Title: Hordeum vulgare A0A287E4G6 (Uncharacterized protein)

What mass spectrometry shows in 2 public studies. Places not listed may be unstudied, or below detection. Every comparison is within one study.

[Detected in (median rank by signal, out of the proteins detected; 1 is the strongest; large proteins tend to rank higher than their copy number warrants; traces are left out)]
- root	no. 1100 of 1900 (1 study)
- shoot	no. 1200 of 1800 (1 study)
- root tip	no. 2000 of 3900 (1 study)